Huntingtin-interacting protein 1-related b (hip1rb), Danio rerio

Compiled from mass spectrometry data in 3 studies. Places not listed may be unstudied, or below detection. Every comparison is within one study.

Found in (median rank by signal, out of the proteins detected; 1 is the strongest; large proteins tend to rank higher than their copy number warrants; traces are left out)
  sperm  no. 2300 of 4700 (1 study)
  larval trunk  no. 3500 of 6800 (1 study)

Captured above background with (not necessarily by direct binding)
  BONCAT (DBCO-agarose click) pull-downs from whole zebrafish larvae; AHA-labeled (4 mM, 48 h) vs unlabeled control: 5.7x (n=3)